## UGT73B3 UDP-glycosyltransferase 73B3 in Arabidopsis thaliana

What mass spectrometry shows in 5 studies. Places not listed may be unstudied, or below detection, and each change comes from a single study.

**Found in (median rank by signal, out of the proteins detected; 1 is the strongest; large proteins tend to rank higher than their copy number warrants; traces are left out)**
- root	rank 1600 of 6200 (4 studies, 1100 to 3500)

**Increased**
- nitrogen starvation vs control with nitrogen — Arabidopsis thaliana Col-0 plants — 1.9-fold (n=4)
- nitrogen starvation vs control with nitrogen, in atg5 knockout — Arabidopsis thaliana plants — 3.1-fold (n=4)
- nitrogen starvation vs control with nitrogen, in atg7 knockout — Arabidopsis thaliana plants — 2.5-fold (n=4)
- nitrogen starvation vs control with nitrogen, in atg8 nine-gene mutant — Arabidopsis thaliana plants — 2.1-fold (n=4)

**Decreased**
- 10 mM KNO3 vs 1 mM KNO3, in Col-0 wild type — roots of 11-day-old Arabidopsis thaliana seedlings — 2.1-fold (n=4)
- 10 mM KNO3 vs 1 mM KNO3, in nlp7 mutant — roots of 11-day-old Arabidopsis thaliana seedlings — 1.9-fold (n=4)
- 10 mM KNO3 vs 1 mM KNO3, in anac mutant — roots of 11-day-old Arabidopsis thaliana seedlings — 1.7-fold (n=3)